**Rhodotorula toruloides RHTO_04624 Mitoc_mL59 domain-containing protein**

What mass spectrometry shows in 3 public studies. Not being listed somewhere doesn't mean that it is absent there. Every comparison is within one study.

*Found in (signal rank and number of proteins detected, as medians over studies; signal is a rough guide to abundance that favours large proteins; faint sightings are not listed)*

* cultured cells  #920 of 2800 (3 studies, 450 to 1700)

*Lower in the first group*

* xylose vs glucose as sole carbon source [Rhodotorula toruloides CBS 14 cells grown in batch bioreactor cultures under nitrogen limitation]: 1.9-fold (n=3)
* 120 h stationary phase vs 48 h exponential phase [Rhodotorula toruloides cells grown on xylose in batch bioreactors]: 1.7-fold (n=3)
* 168 h late stationary phase vs 48 h exponential phase [Rhodotorula toruloides cells grown on xylose in batch bioreactors]: 1.7-fold (n=3)